== Proteins co-purifying with FLAG-tagged ALPK3 from human stem cell-derived cardiomyocytes ==

ALPK3 is an atypical alpha kinase whose loss-of-function variants cause cardiomyopathy and musculoskeletal disease; in heart muscle cells it sits at the M-band, the structure at the centre of each sarcomere that cross-links thick filaments. Cardiomyocytes differentiated from human embryonic stem cells and purified by lactate selection expressed either FLAG-tagged ALPK3 or an empty vector. Lysates were immunoprecipitated with anti-FLAG antibody, and the proteins recovered from the ALPK3 pull-downs were compared with those from the empty-vector pull-downs.

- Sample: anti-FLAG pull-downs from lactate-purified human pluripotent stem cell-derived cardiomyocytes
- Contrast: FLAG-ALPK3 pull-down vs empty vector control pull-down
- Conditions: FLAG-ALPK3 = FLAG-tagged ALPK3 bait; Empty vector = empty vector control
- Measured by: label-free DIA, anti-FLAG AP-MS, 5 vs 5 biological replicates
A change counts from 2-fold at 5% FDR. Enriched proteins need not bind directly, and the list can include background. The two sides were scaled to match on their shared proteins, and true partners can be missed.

Of 809 proteins compared, 7 were enriched.

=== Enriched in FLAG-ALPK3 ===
- ALPK3 – Alpha-protein kinase 3 [Q96L96]	250-fold, 5/5 agree, q=7e-07
- USP9X – Ubiquitin carboxyl-terminal hydrolase 9X [Q93008]	24-fold, 5/5 agree, q=0.002
- SQSTM1 – Sequestosome-1 [Q13501]	5.7-fold, 5/5 agree, q=0.002
- PPP2R2A – Serine/threonine-protein phosphatase 2A 55 kDa regulatory subunit B alpha isoform [P63151]	4.7-fold, 5/5 agree, q=0.02
- OBSL1 – Obscurin-like protein 1 [O75147]	3.7-fold, 5/5 agree, q=0.03
- TRIM55 – Tripartite motif-containing protein 55 [Q9BYV6]	3.7-fold, 5/5 agree, q=0.02

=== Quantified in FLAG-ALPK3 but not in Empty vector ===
- TNKS – Poly [ADP-ribose] polymerase tankyrase-1 [O95271]	5/5 replicates

Beyond the bait, the co-purifying proteins include the M-band scaffold obscurin-like protein 1, the muscle-specific E3 ubiquitin ligase TRIM55 (MuRF2) and the selective autophagy receptor SQSTM1 (p62), tying ALPK3 to sarcomere structure and protein quality control. The deubiquitinase USP9X, a PP2A regulatory subunit and tankyrase-1 also co-purify. Because the proteins were captured as complexes, these are associations rather than proven direct contacts.